## Pu GTP cyclohydrolase 1 in Drosophila melanogaster

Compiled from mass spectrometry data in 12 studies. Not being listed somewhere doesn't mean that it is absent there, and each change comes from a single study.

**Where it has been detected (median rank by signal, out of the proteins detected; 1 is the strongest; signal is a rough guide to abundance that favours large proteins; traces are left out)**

* head	no. 260 of 4600 (4 studies, 96 to 1200)
* prepupa	no. 610 of 6900 (1 study)
* whole body	no. 1400 of 4900 (2 studies, 700 to 2100)
* flight muscle	no. 1100 of 2200 (1 study)

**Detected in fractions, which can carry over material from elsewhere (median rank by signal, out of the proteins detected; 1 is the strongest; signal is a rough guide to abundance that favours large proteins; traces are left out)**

* brain, mitochondria	no. 290 of 2000 (1 study)

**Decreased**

* POLγ exonuclease-deficient mtDNA mutator vs tamas wild-type control, in fat body of third instar Drosophila melanogaster larvae: 6.2-fold (n=4)
* P. entomophila infection (16 h) vs uninfected, in dissected guts of adult female Drosophila melanogaster: 2-fold (n=5)
* lgl mutant vs wild type, at 18 h, in heads of adult Drosophila melanogaster: 4.2-fold (n=3)
* Lsp2 knockdown vs control, in Drosophila melanogaster prepupae: 1.6-fold (n=6)

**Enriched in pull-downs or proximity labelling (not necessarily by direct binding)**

* cytosolic V5-TurboID vs lacZ without TurboID, in NeutrAvidin pull-downs of biotinylated proteins from fat body of Drosophila melanogaster larvae 0 h after wing imaginal disc ablation: 5.3-fold (n=3)
* cytosolic V5-TurboID vs lacZ without TurboID, in NeutrAvidin pull-downs of biotinylated proteins from fat body of non-ablated Drosophila melanogaster larvae, sampled at the 0 h time point: 39-fold (n=3)